# LOC106570192 (Tropomyosin alpha-3 chain isoform X4) in Salmo salar

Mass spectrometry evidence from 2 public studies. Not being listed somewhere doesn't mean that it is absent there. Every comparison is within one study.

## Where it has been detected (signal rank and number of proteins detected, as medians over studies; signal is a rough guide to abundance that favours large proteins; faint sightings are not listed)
skin mucus: no. 64 of 860 (1 study)
pituitary gland: no. 470 of 9400 (1 study)
telencephalon: no. 980 of 9700 (1 study)
cerebellum: no. 1100 of 9300 (1 study)
medulla oblongata: no. 1200 of 9100 (1 study)
optic tectum: no. 1500 of 9400 (1 study)